DG 42:10

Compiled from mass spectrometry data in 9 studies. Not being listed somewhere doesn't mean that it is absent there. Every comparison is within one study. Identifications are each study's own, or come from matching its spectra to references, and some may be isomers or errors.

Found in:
retina (Mus musculus); 3 studies
kidney (Mus musculus); 2 studies
sciatic nerve (Mus musculus); 2 studies
blood plasma (Mus musculus); 2 studies
blood plasma (Homo sapiens); 1 study
liver (Mus musculus); 1 study
dorsal root ganglion (Mus musculus); 1 study
inguinal adipose tissue (Mus musculus); 1 study
perigonadal adipose tissue (Mus musculus); 1 study
blood plasma (Rattus norvegicus); 1 study
supraspinatus muscle (Rattus norvegicus); 1 study

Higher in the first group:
high-fat diet vs control diet, at 16 weeks, in blood plasma of male C57BL/6 mice: 1.8-fold (n=10)